# fleR (Response regulator protein FleR) in Pseudomonas aeruginosa

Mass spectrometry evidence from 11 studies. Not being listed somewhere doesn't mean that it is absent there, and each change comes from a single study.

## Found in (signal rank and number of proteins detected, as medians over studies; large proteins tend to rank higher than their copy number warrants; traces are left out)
  cultured cells (Pseudomonas aeruginosa with Pseudomonas phage phiKZ) | no. 920 of 3300 (1 study)
  cultured cells (Pseudomonas aeruginosa with Pseudomonas phage WCHPA-P1) | no. 1000 of 3400 (1 study)
  cultured cells | no. 1500 of 2800 (8 studies, middle half 870 to 1700)

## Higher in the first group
  oxaborole-resistant mutant 10 vs wild type [Pseudomonas aeruginosa cultured in LB medium to early stationary phase]: 1.8-fold (n=4)
  nutrient-replete growth vs 48 h nitrogen starvation [Pseudomonas aeruginosa UCBPP-PA14 cells in MOPS minimal medium]: 9.8-fold (n=4)

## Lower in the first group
  transition to carbon starvation (immediately after switch) vs 48 h nitrogen starvation [Pseudomonas aeruginosa UCBPP-PA14 cells in MOPS minimal medium]: 4.4-fold (n=4)
  24 h carbon starvation (after nitrogen starvation) vs 48 h nitrogen starvation [Pseudomonas aeruginosa UCBPP-PA14 cells in MOPS minimal medium]: 6.3-fold (n=4)

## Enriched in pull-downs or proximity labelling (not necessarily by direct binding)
  heme probe IW02 vs DMSO [probe-labelled, biotin-enriched proteins from Pseudomonas aeruginosa PAO1 cells]: 2.6-fold (n=4)